== Rattus norvegicus Sap130 Sin3A associated protein 130 ==

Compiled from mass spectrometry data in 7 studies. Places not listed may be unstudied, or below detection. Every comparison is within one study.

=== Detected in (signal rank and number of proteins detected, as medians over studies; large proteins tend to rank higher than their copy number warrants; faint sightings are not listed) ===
- heart primordium  #2000 of 7200 (1 study)
- R28 cells  #1800 of 4200 (1 study)
- primitive heart tube  #2800 of 7100 (1 study)
- Sertoli cells  #2300 of 4400 (1 study)
- INS-1E cells  #4000 of 10000 (1 study)
- cultured neuronal cells  #3500 of 6300 (1 study)
- spinal cord  #4600 of 7100 (1 study)
- bone marrow mesenchymal stromal cells  #4800 of 7300 (1 study)

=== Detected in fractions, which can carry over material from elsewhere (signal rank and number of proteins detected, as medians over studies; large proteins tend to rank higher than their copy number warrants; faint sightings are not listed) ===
- INS-1E cells, nucleus  #2300 of 9300 (1 study)
- INS-1E cells, membranes  #2300 of 9300 (1 study)

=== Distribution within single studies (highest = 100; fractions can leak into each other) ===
- fractions of INS-1E cells: nucleus 100, membranes 86, whole 40, cytoplasm 10

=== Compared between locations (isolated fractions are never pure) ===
- cytoplasm vs total lysate [Rattus norvegicus INS-1E cells]: 5.8x lower (n=3)
- membrane fraction vs total lysate [Rattus norvegicus INS-1E cells]: 1.8x higher (n=3)
- nucleus vs total lysate [Rattus norvegicus INS-1E cells]: 2.4x higher (n=3)